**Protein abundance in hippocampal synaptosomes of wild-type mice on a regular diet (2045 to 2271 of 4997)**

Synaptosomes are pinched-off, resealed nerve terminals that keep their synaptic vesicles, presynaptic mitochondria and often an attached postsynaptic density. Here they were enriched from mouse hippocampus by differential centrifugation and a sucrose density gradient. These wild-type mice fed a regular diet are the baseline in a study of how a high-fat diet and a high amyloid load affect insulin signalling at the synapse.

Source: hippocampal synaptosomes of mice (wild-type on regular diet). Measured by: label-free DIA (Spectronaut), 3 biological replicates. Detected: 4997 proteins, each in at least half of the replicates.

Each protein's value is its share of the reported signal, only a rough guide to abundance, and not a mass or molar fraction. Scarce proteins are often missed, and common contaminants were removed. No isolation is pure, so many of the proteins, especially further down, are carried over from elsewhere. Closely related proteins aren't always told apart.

| rank | gene | name | amount (ppm) |
| --- | --- | --- | --- |
| 2045 | Ube2z | Ubiquitin-conjugating enzyme E2 Z | 41 |
| 2046 | Dhrs7 | Dehydrogenase/reductase SDR family member 7 | 40 |
| 2047 | Scn8a | Sodium channel protein type 8 subunit alpha | 40 |
| 2048 | Ppp1r21 | Protein phosphatase 1 regulatory subunit 21 | 40 |
| 2049 | Eea1 | Early endosome antigen 1 | 40 |
| 2050 | Aacs | Acetoacetyl-CoA synthetase | 40 |
| 2051 | Ubfd1 | Ubiquitin domain-containing protein UBFD1 | 40 |
| 2052 | Serpinb6 | Serpin B6 | 40 |
| 2053 | Snap29 | Synaptosomal-associated protein 29 | 40 |
| 2054 | Chmp6 | Charged multivesicular body protein 6 | 40 |
| 2055 | Adcy2 | Adenylate cyclase type 2 | 40 |
| 2056 | Ubl4a | Ubiquitin-like protein 4A | 40 |
| 2057 | Psmd1 | 26S proteasome non-ATPase regulatory subunit 1 | 40 |
| 2058 | Acaca | Acetyl-CoA carboxylase 1 | 40 |
| 2059 | Pmpca | Mitochondrial-processing peptidase subunit alpha | 40 |
| 2060 | Clptm1 | Putative lipid scramblase CLPTM1 | 40 |
| 2061 | Cars1 | Cysteine--tRNA ligase, cytoplasmic | 40 |
| 2062 | Sec61b | Protein transport protein Sec61 subunit beta | 40 |
| 2063 | Ggps1 | Geranylgeranyl pyrophosphate synthase | 40 |
| 2064 | Nrbp2 | Nuclear receptor-binding protein 2 | 40 |
| 2065 | Hcn1 | Potassium/sodium hyperpolarization-activated cyclic nucleotide-gated channel 1 | 40 |
| 2066 | Camk2n1 | Calcium/calmodulin-dependent protein kinase II inhibitor 1 | 40 |
| 2067 | Pik3c3 | Phosphatidylinositol 3-kinase catalytic subunit type 3 | 40 |
| 2068 | Mmab | Corrinoid adenosyltransferase MMAB | 40 |
| 2069 | Ptges2 | Prostaglandin E synthase 2 | 40 |
| 2070 | Rps9 | Small ribosomal subunit protein uS4 | 40 |
| 2071 | Rab4a | Ras-related protein Rab-4A | 40 |
| 2072 | Slc25a10 | Mitochondrial dicarboxylate carrier | 39 |
| 2073 | Eif3j1 | Eukaryotic translation initiation factor 3 subunit J-A | 39 |
| 2074 | Pitpnc1 | Cytoplasmic phosphatidylinositol transfer protein 1 | 39 |
| 2075 | Nsun2 | RNA cytosine C(5)-methyltransferase NSUN2 | 39 |
| 2076 | Syt11 | Synaptotagmin-11 | 39 |
| 2077 | Prkar1b | cAMP-dependent protein kinase type I-beta regulatory subunit | 39 |
| 2078 | Gpc4 | Glypican-4 | 39 |
| 2079 | Ca11 | Carbonic anhydrase-related protein 11 | 39 |
| 2080 | Prmt5 | Protein arginine N-methyltransferase 5 | 39 |
| 2081 | Htt | Huntingtin | 39 |
| 2082 | Gnal | Guanine nucleotide-binding protein G(olf) subunit alpha | 39 |
| 2083 | Trio | Triple functional domain protein | 39 |
| 2084 | Txndc5 | Thioredoxin domain-containing protein 5 | 39 |
| 2085 | Crat | Carnitine O-acetyltransferase | 39 |
| 2086 | Uso1 | General vesicular transport factor p115 | 39 |
| 2087 | Rabggtb | Geranylgeranyl transferase type-2 subunit beta | 39 |
| 2088 | Cdh7 | Cadherin-7 | 39 |
| 2089 | Ndrg1 | Protein NDRG1 | 39 |
| 2090 | Arfgef3 | Brefeldin A-inhibited guanine nucleotide-exchange protein 3 | 39 |
| 2091 | Glrx3 | Glutaredoxin-3 | 39 |
| 2092 | Rpl5 | Large ribosomal subunit protein uL18 | 39 |
| 2093 | Gas7 | Growth arrest-specific protein 7 | 39 |
| 2094 | Cdc42ep4 | Cdc42 effector protein 4 | 39 |
| 2095 | Arc | Activity-regulated cytoskeleton-associated protein | 39 |
| 2096 | Acbd3 | Golgi resident protein GCP60 | 39 |
| 2097 | Atp6ap2 | Renin receptor | 39 |
| 2098 | Ppp1r1a | Protein phosphatase 1 regulatory subunit 1A | 39 |
| 2099 | Cacybp | Calcyclin-binding protein | 39 |
| 2100 | Cstb | Cystatin-B | 39 |
| 2101 | Pcdhga4 | Protocadherin gamma-A4 | 39 |
| 2102 | Atl2 | Atlastin-2 | 39 |
| 2103 | Isyna1 | Inositol-3-phosphate synthase 1 | 38 |
| 2104 | Ptn | Pleiotrophin | 38 |
| 2105 | Itfg1 | T-cell immunomodulatory protein | 38 |
| 2106 | Jcad | Junctional cadherin 5-associated protein | 38 |
| 2107 | Dmxl1 | DmX-like protein 1 | 38 |
| 2108 | Mtdh | Protein LYRIC | 38 |
| 2109 | Psmd8 | 26S proteasome non-ATPase regulatory subunit 8 | 38 |
| 2110 | Ruvbl1 | RuvB-like 1 | 38 |
| 2111 | Zdhhc5 | Palmitoyltransferase ZDHHC5 | 38 |
| 2112 | Rps6 | Small ribosomal subunit protein eS6 | 38 |
| 2113 | C1qb | Complement C1q subcomponent subunit B | 38 |
| 2114 | Dynlt3 | Dynein light chain Tctex-type 3 | 38 |
| 2115 | Clint1 | Clathrin interactor 1 | 38 |
| 2116 | Fam171b | Protein FAM171B | 38 |
| 2117 | Psmd7 | 26S proteasome non-ATPase regulatory subunit 7 | 38 |
| 2118 | Pak3 | Serine/threonine-protein kinase PAK 3 | 38 |
| 2119 | Mtor | Serine/threonine-protein kinase mTOR | 38 |
| 2120 | Rpl23a | Large ribosomal subunit protein uL23 | 38 |
| 2121 | Rnpep | Aminopeptidase B | 38 |
| 2122 | Zfyve1 | Zinc finger FYVE domain-containing protein 1 | 38 |
| 2123 | Anxa11 | Annexin A11 | 38 |
| 2124 | Tom1 | Target of Myb1 membrane trafficking protein | 38 |
| 2125 | Upf1 | Regulator of nonsense transcripts 1 | 38 |
| 2126 | Btbd8 | BTB/POZ domain-containing protein 8 | 38 |
| 2127 | Capn1 | Calpain-1 catalytic subunit | 37 |
| 2128 | Timm10b | Mitochondrial import inner membrane translocase subunit Tim10 B | 37 |
| 2129 | Htra2 | Serine protease HTRA2, mitochondrial | 37 |
| 2130 | Uggt1 | UDP-glucose:glycoprotein glucosyltransferase 1 | 37 |
| 2131 | Pcyox1 | Prenylcysteine oxidase 1 | 37 |
| 2132 | Grik2 | Glutamate receptor ionotropic, kainate 2 | 37 |
| 2133 | Cep104 | Centrosomal protein of 104 kDa | 37 |
| 2134 | Astn2 | Astrotactin-2 | 37 |
| 2135 | Gmppb | Mannose-1-phosphate guanylyltransferase catalytic subunit beta | 37 |
| 2136 | Ssr1 | Translocon-associated protein subunit alpha | 37 |
| 2137 | Ndufaf5 | Arginine-hydroxylase NDUFAF5, mitochondrial | 37 |
| 2138 | Bloc1s2 | Biogenesis of lysosome-related organelles complex 1 subunit 2 | 37 |
| 2139 | Map2k6 | Dual specificity mitogen-activated protein kinase kinase 6 | 37 |
| 2140 | Vbp1 | Prefoldin subunit 3 | 37 |
| 2141 | Scg5 | Neuroendocrine protein 7B2 | 37 |
| 2142 | Rpl21 | Large ribosomal subunit protein eL21 | 37 |
| 2143 | Faf2 | FAS-associated factor 2 | 37 |
| 2144 | Rin1 | Ras and Rab interactor 1 | 37 |
| 2145 | Pfdn5 | Prefoldin subunit 5 | 37 |
| 2146 | Rab33b | Ras-related protein Rab-33B | 37 |
| 2147 | Slc4a3 | Anion exchange protein 3 | 37 |
| 2148 | Vars2 | Valine--tRNA ligase, mitochondrial | 37 |
| 2149 | Pgbd5 | PiggyBac transposable element-derived protein 5 | 37 |
| 2150 | Tmcc1 | Transmembrane and coiled-coil domains protein 1 | 37 |
| 2151 | Ech1 | Delta(3,5)-Delta(2,4)-dienoyl-CoA isomerase, mitochondrial | 37 |
| 2152 | Esyt2 | Extended synaptotagmin-2 | 37 |
| 2153 | Arl1 | ADP-ribosylation factor-like protein 1 | 37 |
| 2154 | Pip4p2 | Type 2 phosphatidylinositol 4,5-bisphosphate 4-phosphatase | 36 |
| 2155 | Pde4a | 3',5'-cyclic-AMP phosphodiesterase 4A | 36 |
| 2156 | Hmox2 | Heme oxygenase 2 | 36 |
| 2157 | Exoc6b | Exocyst complex component 6B | 36 |
| 2158 | Plbd2 | Putative phospholipase B-like 2 | 36 |
| 2159 | Nmral1 | NmrA-like family domain-containing protein 1 | 36 |
| 2160 | Suclg2 | Succinate--CoA ligase [GDP-forming] subunit beta, mitochondrial | 36 |
| 2161 | Larp1 | La-related protein 1 | 36 |
| 2162 | Rpl9 | Large ribosomal subunit protein uL6 | 36 |
| 2163 | Rmnd1 | Required for meiotic nuclear division protein 1 homolog | 36 |
| 2164 | Dock4 | Dedicator of cytokinesis protein 4 | 36 |
| 2165 | Ddhd1 | Phospholipase DDHD1 | 36 |
| 2166 | Vwa8 | von Willebrand factor A domain-containing protein 8 | 36 |
| 2167 | Unc5c | Netrin receptor UNC5C | 36 |
| 2168 | Slc14a1 | Urea transporter 1 | 36 |
| 2169 | Cplx3 | Complexin-3 | 36 |
| 2170 | Crtc1 | CREB-regulated transcription coactivator 1 | 36 |
| 2171 | Srgap1 | SLIT-ROBO Rho GTPase-activating protein 1 | 36 |
| 2172 | Aldh1a1 | Aldehyde dehydrogenase 1A1 | 36 |
| 2173 | Slc30a9 | Proton-coupled zinc antiporter SLC30A9, mitochondrial | 36 |
| 2174 | Hdac11 | Histone deacetylase 11 | 36 |
| 2175 | Ndufaf3 | NADH dehydrogenase [ubiquinone] 1 alpha subcomplex assembly factor 3 | 36 |
| 2176 | Cyp51a1 | Lanosterol 14-alpha demethylase | 36 |
| 2177 | Ptpn5 | Tyrosine-protein phosphatase non-receptor type 5 | 36 |
| 2178 | Macrod2 | ADP-ribose glycohydrolase MACROD2 | 36 |
| 2179 | Stx17 | Syntaxin-17 | 36 |
| 2180 | Pdcd10 | Programmed cell death protein 10 | 36 |
| 2181 | Tigar | Fructose-2,6-bisphosphatase TIGAR | 36 |
| 2182 | Acsf2 | Medium-chain acyl-CoA ligase ACSF2, mitochondrial | 36 |
| 2183 | Ppm1f | Protein phosphatase 1F | 36 |
| 2184 | Mtss2 | Protein MTSS 2 | 36 |
| 2185 | Ddah2 | Putative hydrolase DDAH2 | 36 |
| 2186 | Mcts1 | Malignant T-cell-amplified sequence 1 | 36 |
| 2187 | Adprs | ADP-ribosylhydrolase ARH3 | 36 |
| 2188 | Kcnj3 | G protein-activated inward rectifier potassium channel 1 | 36 |
| 2189 | Echdc1 | Ethylmalonyl-CoA decarboxylase | 36 |
| 2190 | Ksr1 | Kinase suppressor of Ras 1 | 36 |
| 2191 | Fam120c | Constitutive coactivator of PPAR-gamma-like protein 2 | 35 |
| 2192 | Aida | Axin interactor, dorsalization-associated protein | 35 |
| 2193 | Tspan7 | Tetraspanin-7 | 35 |
| 2194 | Wasf2 | Actin-binding protein WASF2 | 35 |
| 2195 | Fnbp1 | Formin-binding protein 1 | 35 |
| 2196 | Fgf1 | Fibroblast growth factor 1 | 35 |
| 2197 | Fmn1 | Formin-1 | 35 |
| 2198 | Dgkq | Diacylglycerol kinase theta | 35 |
| 2199 | Ttc1 | Tetratricopeptide repeat protein 1 | 35 |
| 2200 | Creld1 | Protein disulfide isomerase Creld1 | 35 |
| 2201 | Chordc1 | Cysteine and histidine-rich domain-containing protein 1 | 35 |
| 2202 | Frrs1l | DOMON domain-containing protein FRRS1L | 35 |
| 2203 | Elfn1 | Protein ELFN1 | 35 |
| 2204 | Yars2 | Tyrosine--tRNA ligase, mitochondrial | 35 |
| 2205 | Mlc1 | Membrane protein MLC1 | 35 |
| 2206 | Fam177a1 | Protein FAM177A1 | 35 |
| 2207 | Tspan14 | Tetraspanin-14 | 35 |
| 2208 | Nt5m | 5'(3')-deoxyribonucleotidase, mitochondrial | 35 |
| 2209 | Emc4 | ER membrane protein complex subunit 4 | 35 |
| 2210 | Syt9 | Synaptotagmin-9 | 35 |
| 2211 | Gaa | Lysosomal alpha-glucosidase | 35 |
| 2212 | Kcnj6 | G protein-activated inward rectifier potassium channel 2 | 35 |
| 2213 | Ccz1 | Vacuolar fusion protein CCZ1 homolog | 35 |
| 2214 | Ttc9b | Tetratricopeptide repeat protein 9B | 35 |
| 2215 | Endog | Endonuclease G, mitochondrial | 35 |
| 2216 | Sdc4 | Syndecan-4 | 35 |
| 2217 | Nit1 | Deaminated glutathione amidase | 35 |
| 2218 | Vps53 | Vacuolar protein sorting-associated protein 53 homolog | 35 |
| 2219 | Tbce | Tubulin-specific chaperone E | 35 |
| 2220 | Psmd6 | 26S proteasome non-ATPase regulatory subunit 6 | 34 |
| 2221 | Fbxo6 | F-box only protein 6 | 34 |
| 2222 | Fau | Ubiquitin-like FUBI-ribosomal protein eS30 fusion protein | 34 |
| 2223 | Uba3 | NEDD8-activating enzyme E1 catalytic subunit | 34 |
| 2224 | Clstn1 | Calsyntenin-1 | 34 |
| 2225 | Map1s | Microtubule-associated protein 1S | 34 |
| 2226 | Slc25a20 | Mitochondrial carnitine/acylcarnitine carrier protein | 34 |
| 2227 | Sgsm1 | Small G protein signaling modulator 1 | 34 |
| 2228 | Dgke | Diacylglycerol kinase epsilon | 34 |
| 2229 | Psmc5 | 26S proteasome regulatory subunit 8 | 34 |
| 2230 | Dennd11 | DENN domain-containing protein 11 | 34 |
| 2231 | Slc25a18 | Mitochondrial glutamate carrier 2 | 34 |
| 2232 | Pitrm1 | Presequence protease, mitochondrial | 34 |
| 2233 | Emb | Embigin | 34 |
| 2234 | Lrfn3 | Leucine-rich repeat and fibronectin type-III domain-containing protein 3 | 34 |
| 2235 | Ocrl | Inositol polyphosphate 5-phosphatase OCRL | 34 |
| 2236 | Hecw2 | E3 ubiquitin-protein ligase HECW2 | 34 |
| 2237 | Ddc | Aromatic-L-amino-acid decarboxylase | 34 |
| 2238 | Hspbp1 | Hsp70-binding protein 1 | 34 |
| 2239 | Fxr2 | RNA-binding protein FXR2 | 34 |
| 2240 | Myo1b | Unconventional myosin-Ib | 34 |
| 2241 | Rpl15 | Large ribosomal subunit protein eL15 | 34 |
| 2242 | Clpb | Mitochondrial disaggregase | 34 |
| 2243 | Fdxr | NADPH:adrenodoxin oxidoreductase, mitochondrial | 34 |
| 2244 | Cryl1 | Lambda-crystallin homolog | 34 |
| 2245 | Taok1 | Serine/threonine-protein kinase TAO1 | 34 |
| 2246 | Cul2 | Cullin-2 | 34 |
| 2247 | Plcxd3 | PI-PLC X domain-containing protein 3 | 34 |
| 2248 | Baalc | Brain and acute leukemia cytoplasmic protein | 34 |
| 2249 | Exoc7 | Exocyst complex component 7 | 33 |
| 2250 | Map7d1 | MAP7 domain-containing protein 1 | 33 |
| 2251 | Anp32a | Acidic leucine-rich nuclear phosphoprotein 32 family member A | 33 |
| 2252 | Rac3 | Ras-related C3 botulinum toxin substrate 3 | 33 |
| 2253 | Aamdc | Mth938 domain-containing protein | 33 |
| 2254 | Capns1 | Calpain small subunit 1 | 33 |
| 2255 | Pik3r4 | Phosphoinositide 3-kinase regulatory subunit 4 | 33 |
| 2256 | Gpcpd1 | Glycerophosphocholine phosphodiesterase GPCPD1 | 33 |
| 2257 | Cldnd1 | Claudin domain-containing protein 1 | 33 |
| 2258 | Tars1 | Threonine--tRNA ligase 1, cytoplasmic | 33 |
| 2259 | App | Amyloid-beta precursor protein | 33 |
| 2260 | C2cd4c | C2 calcium-dependent domain-containing protein 4C | 33 |
| 2261 | Rpl24 | Large ribosomal subunit protein eL24 | 33 |
| 2262 | Plppr3 | Phospholipid phosphatase-related protein type 3 | 33 |
| 2263 | Dnajc2 | DnaJ homolog subfamily C member 2 | 33 |
| 2264 | Pithd1 | PITH domain-containing protein 1 | 33 |
| 2265 | Cnnm2 | Metal transporter CNNM2 | 33 |
| 2266 | Gatc | Glutamyl-tRNA(Gln) amidotransferase subunit C, mitochondrial | 33 |
| 2267 | Paip1 | Polyadenylate-binding protein-interacting protein 1 | 33 |
| 2268 | Blvrb | Flavin reductase (NADPH) | 33 |
| 2269 | Cetn2 | Centrin-2 | 33 |
| 2270 | Bola1 | BolA-like protein 1 | 33 |
| 2271 | Pam16 | Mitochondrial import inner membrane translocase subunit TIM16 | 33 |